Title: Homo sapiens ZBED1 (E3 SUMO-protein ligase ZBED1)

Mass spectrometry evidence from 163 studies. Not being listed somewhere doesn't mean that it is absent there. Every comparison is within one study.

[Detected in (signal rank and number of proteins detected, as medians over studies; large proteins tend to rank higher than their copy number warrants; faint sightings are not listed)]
* neutrophils	rank 1200 of 4100 (2 studies, 320 to 2100)
* MNT-1 cells	rank 2300 of 5800 (2 studies, 520 to 4000)
* RC-K8 cells	rank 2900 of 7800 (1 study)
* embryoid bodies	rank 2900 of 7200 (1 study)
* monocytes (Homo sapiens with Zika virus)	rank 1800 of 2800 (1 study)
* naive pluripotent stem cells	rank 2300 of 4300 (1 study)
* GSC456 glioblastoma stem cells	rank 2900 of 7000 (1 study)
* monocytes	rank 1900 of 2800 (1 study)
* OCI-Ly1 cells	rank 3100 of 7900 (1 study)
* Caco-2 cells	rank 2900 of 6800 (3 studies, 2600 to 4700)
* blastocyst	rank 2800 of 5800 (1 study)
* PSN1 cells	rank 3500 of 8900 (1 study)
* SW1463 cells	rank 3600 of 8600 (1 study)
* K562 cells	rank 3100 of 6100 (4 studies, 2700 to 5600)
* ovarian clear cell carcinoma cells	rank 3200 of 6100 (1 study)
* cervical squamous cell carcinoma cells	rank 3400 of 6300 (1 study)
* hESC-derived organoids	rank 3700 of 7200 (1 study)
* THP-1 cells	rank 3600 of 6500 (2 studies, 2600 to 4600)
* blood neutrophils	rank 3200 of 5000 (1 study)
* glioblastoma cells	rank 3900 of 7200 (1 study)
* iPSC-derived neuronal cells	rank 4100 of 7600 (1 study)
* NCI-H660 cells	rank 4500 of 9500 (1 study)
* HAP1 cells	rank 4000 of 7200 (7 studies, 3100 to 5100)
* A549-hACE2 cells	rank 3900 of 6700 (1 study)
* embryonic stem cells	rank 4300 of 8100 (4 studies, 3800 to 5600)
* induced pluripotent stem cells	rank 4200 of 7700 (4 studies, 3200 to 4900)
* SH-SY5Y cells	rank 4600 of 9400 (4 studies, 3900 to 4900)
* A549-hACE2 cells (Homo sapiens with Severe acute respiratory syndrome coronavirus 2)	rank 3900 of 6700 (1 study)
* SUM159PT cells	rank 4000 of 6800 (2 studies, 3600 to 4500)
* PANC-1 cells	rank 4600 of 8600 (1 study)
* trophectoderm-like cells	rank 4700 of 8600 (1 study)
* mobilized peripheral blood CD34+ cells	rank 4600 of 8300 (1 study)
* LS1034 cells	rank 4500 of 7900 (1 study)
* DAOY cells	rank 4300 of 7000 (1 study)
* lymphoma cell lines	rank 5000 of 9100 (1 study)
* Flp-In T-REx 293 cells	rank 4800 of 8300 (1 study)
* HepG2 cells	rank 4700 of 8200 (9 studies, middle half 3500 to 5500)
* K029A cells	rank 4300 of 6600 (1 study)
* monocyte-derived macrophages	rank 4000 of 5700 (1 study)
* dermal microvascular endothelial cells	rank 4200 of 6500 (1 study)
* CD34+ hematopoietic stem/progenitor cells	rank 4400 of 7000 (1 study)
* adrenal gland	rank 4400 of 6900 (2 studies, 3600 to 5200)
* leukemic stem/progenitor cells	rank 4700 of 7800 (1 study)
* HEK293 cells	rank 4900 of 8700 (7 studies, 3600 to 7400)
* Caco-2 cells (Homo sapiens with Severe acute respiratory syndrome coronavirus 2)	rank 4600 of 7400 (1 study)
* glioma stem cells	rank 5000 of 8500 (2 studies, 3600 to 6300)
* HMy2.C1R cells	rank 4700 of 7700 (1 study)
* VL-17A cells	rank 4200 of 6100 (1 study)
* A2780 cells	rank 4600 of 7300 (1 study)
* MEL202 R625G-DEG cells	rank 4800 of 7900 (1 study)
* SaOS-2 cells	rank 4600 of 7000 (1 study)
* iPSC-derived microglia	rank 4400 of 6500 (1 study)
* SW620 cells	rank 4900 of 7900 (1 study)
* foreskin fibroblasts	rank 4600 of 7200 (1 study)
* mesenchymal stem cells	rank 4500 of 6800 (1 study)
* D283 Med cells	rank 5400 of 9600 (1 study)
* RKO cells	rank 4800 of 7300 (1 study)
* HEK293T cells	rank 4900 of 7800 (7 studies, 4000 to 6300)
* melanoma cells	rank 4800 of 7400 (1 study)
* LNCaP cells	rank 5300 of 8800 (1 study)
* A549 cells	rank 5100 of 8000 (4 studies, 3700 to 6000)
* ovarian tumor	rank 4900 of 7300 (1 study)
* fibroblasts	rank 4900 of 7300 (1 study)
* MEG-01 cells	rank 5000 of 7400 (1 study)
* iPSC-derived cardiomyocytes	rank 6100 of 11000 (1 study)
* A549 cells (Homo sapiens with Influenza A virus)	rank 5500 of 8800 (2 studies, 4900 to 6000)
* fibroblasts (Homo sapiens with Murine respirovirus)	rank 5000 of 7300 (1 study)
* T-ALL cells	rank 5100 of 7500 (1 study)
* Jurkat cells	rank 5300 of 8100 (4 studies, 4200 to 5700)
* MIA PaCa-2 cells	rank 5500 of 8600 (1 study)
* Merkel cell carcinoma xenograft tumor (Homo sapiens with Mus musculus)	rank 6200 of 11000 (1 study)
* induced neurons	rank 5400 of 8000 (2 studies, 4200 to 6600)
* HCT116 cells	rank 6300 of 11000 (1 study)
* NALM-6 cells	rank 5500 of 8100 (1 study)
* T-REx-293 cells	rank 5700 of 8900 (1 study)
* SEM cells	rank 5500 of 8100 (1 study)
* SW480 cells	rank 5500 of 7900 (1 study)
* iPSC-derived neural cells	rank 5700 of 8300 (1 study)
* SK-MEL-28 cells	rank 6600 of 11000 (1 study)
* brain endothelial cells	rank 5900 of 8500 (1 study)
* iPSC-derived macrophages	rank 6400 of 9100 (1 study)
* U2OS cells	rank 6500 of 9300 (2 studies, 6100 to 7000)
* Huh7 cells	rank 7300 of 11000 (1 study)
* LS180 cells	rank 7600 of 11000 (1 study)

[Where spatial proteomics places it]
* nucleus	NCI-H1975 cells, NCI-H2009 cells, NCI-H727 cells, HEK293 cells
* nucleosol	MCF7 cells, NCI-H322 cells

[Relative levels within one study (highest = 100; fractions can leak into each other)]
* CAL-51 cells 100, MDA-MB-157 cells 95, SUM149PT cells 54, MCF7 cells 38, down to HCC1419 cells 24
* embryoid bodies 100, induced pluripotent stem cells 82, foreskin fibroblasts 44

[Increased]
* triple-negative breast tumor vs matched adjacent non-tumor tissue, in surgically resected breast tissue from patients with triple-negative breast cancer: 1.8× (n=9)
* 3D culture vs 2D culture, in human C3A hepatocellular carcinoma cells: 1.6× (n=3)
* Torin vs DMSO, in cultured human cells (FamC set): 1.4× (n=4)
* gefitinib-resistant HCC827/GR vs parental HCC827, in human HCC827 lung adenocarcinoma cells: 2.6× (n=3)
* AAV5 triple transfection (72 h) vs mock transfection, in human FreeStyle 293-F (HEK293) suspension cells: 3.8× (n=3)
* chronic heat stress 39 °C for 1 day vs 37 °C, wild type, in human HEK293T cells: 2.3× (n=3)
* chronic heat stress 39 °C for 4 days vs 37 °C, wild type, in human HEK293T cells: 2.1× (n=3)
* chronic heat stress 39 °C for 4 days vs 37 °C, Hsp90α knockout, in human HEK293T cells: 2× (n=3)
* venetoclax-azacitidine resistant subline vs parental, in human HL-60 acute myeloid leukemia cells: 1.5× (n=4)
* day 6 vs day 0 of neuronal differentiation, in H9 human embryonic stem cells differentiating into induced neurons by NGN2 induction: 1.4× (n=2)
* iPSC 201B7 vs parental dermal fibroblasts, in human induced pluripotent stem cells 201B7 vs human dermal fibroblasts HDF1388 in culture: quantified only in iPSC (n=3)
* day 3 of neuronal differentiation vs undifferentiated iPSCs, in human KOLF2.1J iPSCs differentiated into neurons in culture: 1.6× (n=5)
* LNCaP prostate cancer cells vs benign RWPE-1 cells, both in MEM, in human LNCaP prostate cancer cells vs human RWPE-1 benign prostate epithelial cells: 2.2× (n=3)
* large cell neuroendocrine carcinoma vs adenocarcinoma, in early-stage non-small cell lung cancer tumours: 1.4× (n=10)
* 5 uM brequinar (24 h) vs DMSO, in human PaTu-8902 pancreatic cancer cells: 1.8× (n=3)
* differentiated vs undifferentiated, wild type, in human SH-SY5Y neuroblastoma cells: 1.9× (n=3)
* MPP8 knockout vs non-targeting control, in human SK-N-BE2 neuroblastoma cells expressing Cas9: quantified only in MPP8 knockout (n=3)
* hypoxia vs normoxia, both at pH 7.4, in human SW1222 colorectal cancer cells: 1.7× (n=3)
* SW620 vs SW480 cells, in human SW620 colorectal adenocarcinoma cells vs human SW480 colorectal adenocarcinoma cells: 1.6× (n=3)
* etoposide-resistant WERI-ETOR vs parental WERI-RB1, in human WERI-RB1 retinoblastoma cells: 2× (n=5)

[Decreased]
* 6 Gy irradiation (48 h) vs untreated, in PBRM1 knockout cells, in human 1BR3-hTERT immortalized fibroblasts: 1.9× (n=2)
* bleomycin (60 ug/mL, 72 h) vs DMSO control, in human A549 lung adenocarcinoma cells: 1.8× (n=5)
* cisplatin vs dimethylformamide vehicle, in human A549 lung carcinoma cells: 1.5× (n=5)
* EBV infection (4 days) vs uninfected, in primary B cells isolated from human peripheral blood and cultured: 1.3× (n=3)
* EBV infection (14 days) vs uninfected, in primary B cells isolated from human peripheral blood and cultured: 1.4× (n=3)
* 20 µM E2 vs untreated, in human BT474 breast cancer cells: 1.8× (n=4)
* differentiated cells vs stem cells, in differentiated epithelial cells of human colon organoids grown in vitro vs stem cells of human colon organoids grown in vitro: 2.1× (n=3)
* cortical organoids (IDMA medium) vs undifferentiated iPSCs, in 10-week cortical organoids differentiated from human induced pluripotent stem cells vs human induced pluripotent stem cells (UCLiOO017-A-1 line): quantified only in iPSC (n=3)
* covalent PIN1 inhibitor CL41 vs DMSO, in cultured human cells: 1.4× (n=2)
* covalent PIN1 inhibitor CL71 vs DMSO, in cultured human cells: 1.4× (n=2)
* 5 µM FRB44 vs untreated, in patient-derived GNS166 glioma stem cells cultured as adherent neural stem cell cultures: 2.6× (n=4)
* 5 µM FRB56 vs untreated, in patient-derived GNS166 glioma stem cells cultured as adherent neural stem cell cultures: 3.4× (n=4)
* YRDC knockdown vs control knockdown, both in high threonine medium, in human GSC456 glioblastoma stem cells: 1.4× (n=4)
* TGFB1 (10 ng/mL, 48 h) vs untreated, in human HCCLM3 hepatocellular carcinoma cells: 1.8× (n=3)
* DMAC1 knockout vs wild type, in human HEK293T cells: quantified only in wild type (n=3)
* PHD2 and GSTP1 double knockout vs control, in human HT29 colorectal cancer cells: 1.7× (n=3)
* replicative senescent vs proliferative, in NP-40-insoluble fraction of human IMR90 lung fibroblasts: 2.3× (n=4)
* replicative senescent vs proliferative, both ATP-supplemented, in NP-40-insoluble fraction of human IMR90 lung fibroblasts: 2× (n=4)
* replicative senescent vs proliferative, in NP-40-soluble fraction of human IMR90 lung fibroblasts: 2.4× (n=4)
* replicative senescent vs proliferative, both ATP-supplemented, in NP-40-soluble fraction of human IMR90 lung fibroblasts: 2.1× (n=4)
* replicative senescent vs proliferative, in total lysate of human IMR90 lung fibroblasts: 2.2× (n=4)
* Inflachromene (5 days) vs untreated, in proliferative early-passage human IMR90 lung fibroblasts: 5.9× (n=3)
* DMAG-17 (3 days) vs untreated, in proliferative early-passage human IMR90 lung fibroblasts: 2.4× (n=3)
* serum starvation (0.01% FBS, 1 day) vs complete medium, in proliferative early-passage human IMR90 lung fibroblasts: 2.8× (n=3)
* replicative senescence vs proliferative cells, in human IMR90 lung fibroblasts: 1.6× (n=4)
* Ngn2-induced neurons (18 days) vs hiPSCs, in human hiPSC-derived Ngn2-induced neurons vs human hiPSCs: 1.8× (n=2)
* day 7 of neuronal induction vs undifferentiated iPSCs, in human iPSC-derived cells carrying doxycycline-inducible NGN2, cultured feeder-free: 4.3× (n=3)
* day 14 of neuronal induction vs undifferentiated iPSCs, in human iPSC-derived cells carrying doxycycline-inducible NGN2, cultured feeder-free: 2.2× (n=3)
* day 60 vs day 5 of maturation, wild type, in human iPSC-derived cardiomyocytes: 3.1× (n=3)
* day 10 of neuronal differentiation vs undifferentiated iPSCs, in human KOLF2.1J iPSCs differentiated into neurons in culture: 1.7× (n=5)
* day 28 of neuronal differentiation vs undifferentiated iPSCs, in human KOLF2.1J iPSCs differentiated into neurons in culture: 2.3× (n=5)
* day 5 vs day 0 of doxycycline-induced NGN3 differentiation, in human NGN3-inducible iPSC-derived neurons (NGN3m line) differentiated in culture: 1.7× (n=3)
* day 5 vs day 3 of doxycycline-induced NGN3 differentiation, in human NGN3-inducible iPSC-derived neurons (NGN3m line) differentiated in culture: 2× (n=3)
* day 7 of differentiation vs day 0 iPSCs, in human Ff-I01 iPSCs differentiated into hepatocyte-like cells in 2D culture: 1.3× (n=3)
* chronic BRAF-inhibitor resistant vs parental, both DMSO-treated, in human K029A melanoma cells: 1.4× (n=3)
* differentiation day 1 (24 h) vs proliferating myoblasts (day -1), in immortalized human KM155C25 skeletal muscle satellite cells: 1.3× (n=3)
* hepatocellular carcinoma tumor vs adjacent non-tumor tissue, in liver tissue from patients with hepatocellular carcinoma: 3.5× (n=124)
* 10 nM R1881 vs ethanol vehicle, in human LNCaP cells grown in charcoal-stripped serum medium: 3.5× (n=3)
* compound T (48 h) vs DMSO, in human LNCaP cells: 3× (n=3)
* E14 (1 µM, 18 h) vs DMSO, in human MM.1S multiple myeloma cells: 2.5× (n=4)
* doxycycline-induced CDS2 knockout vs DMSO vehicle, in human OMM2.5 uveal melanoma cells expressing Cas9 with a doxycycline-inducible CDS2 sgRNA: 1.7× (n=3)
* 10 µM TBBPS vs DMSO (8 days), in in vitro differentiated human SGBS adipocytes: 1.7× (n=4)
* 10 µM TCBPA vs DMSO (8 days), in in vitro differentiated human SGBS adipocytes: 2.1× (n=4)
* 10 µM TCBPS vs DMSO (8 days), in in vitro differentiated human SGBS adipocytes: 2.5× (n=4)
* retinoic acid in 3% FBS for 6 days vs undifferentiated, in human SH-SY5Y neuroblastoma cells: 4.6× (n=3)
* differentiation for 10 days vs undifferentiated, wild type, in human SH-SY5Y neuroblastoma cells: 3.6× (n=3)
* 10-fold excess cysteine vs complete medium (24 h), in human SKBR3 cells: 1.7× (n=3)
* 500 nM decitabine vs untreated, in human SKOV3-IP1 ovarian cancer cells: quantified only in control (n=3)
* acidic pH 6.4 vs pH 7.4, both in hypoxia, in human SW1222 colorectal cancer cells: 2× (n=3)
* TBXT-inhibiting DARPin D4 vs control DARPin E3_5, both with non-targeting sgRNA, in human UM-Chor1 chordoma cells expressing Cas9: 2.1× (n=3)
* TBXT-inhibiting DARPin D4 vs control DARPin E3_5, both with IGFBP3 knockout, in human UM-Chor1 chordoma cells expressing Cas9: 2.1× (n=3)

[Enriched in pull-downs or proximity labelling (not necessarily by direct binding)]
* IQGAP3 promoter region 1 DNA pull-down vs control pull-down, in biotinylated DNA pull-downs from nuclear extracts of human glioblastoma stem cells: quantified only in promoter region 1 (n=2)
* IQGAP3 promoter region 2 DNA pull-down vs control pull-down, in biotinylated DNA pull-downs from nuclear extracts of human glioblastoma stem cells: quantified only in promoter region 2 (n=2)
* EGFP-MAST1 truncation mast27 pull-down vs EGFP alone, in GFP-Trap pull-downs from human HEK293 cells overexpressing EGFP-tagged constructs: 97× (n=3)
* EGFP-MAST1 truncation mast116 pull-down vs EGFP alone, in GFP-Trap pull-downs from human HEK293 cells overexpressing EGFP-tagged constructs: 100× (n=3)
* EGFP-MAST1 truncation mast168 pull-down vs EGFP alone, in GFP-Trap pull-downs from human HEK293 cells overexpressing EGFP-tagged constructs: 95× (n=3)
* anti-CCT3 IP vs mock IgG IP, cytoplasmic fraction, in pull-downs from the cytoplasmic fraction of DSP-crosslinked human HEK293-F cells: quantified only in cytoplasm CCT3 (n=4)
* anti-CCT3 IP vs mock IgG IP, nuclear fraction, in pull-downs from the nuclear fraction of DSP-crosslinked human HEK293-F cells: quantified only in nucleus CCT3 (n=4)

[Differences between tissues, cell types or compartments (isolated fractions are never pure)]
* fibroblasts vs iPSCs, in Homo sapiens: 1.8× lower (n=3)
* nuclear fraction vs cytoplasmic fraction, in Homo sapiens HEK293F cells: 4.1× higher (n=4)
* nucleus vs whole cell input, in human neural stem cells: 1.6× lower (n=4)
* nucleus vs cytosol, in human neural stem cells: 1.8× lower (n=4)

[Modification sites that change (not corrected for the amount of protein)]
* K113 acetylation (O96006): MS-275 (3 µM, 24 h) vs untreated, in human HAP1 cells: 1.7× lower (n=3)
* K171 acetylation (O96006): MS-275 (3 µM, 24 h) vs untreated, in human HAP1 cells: 1.3× lower (n=3)
* S9 phosphorylation (O96006): DYRK1A(WT)-SFB overexpression vs parental, in human RPE-1 retinal pigment epithelial cells: 3.5× lower (n=4)
* S9 phosphorylation (O96006): kinase-dead DYRK1A(K188R)-SFB vs wild-type DYRK1A-SFB overexpression, in human RPE-1 retinal pigment epithelial cells: 2.4× higher (n=4)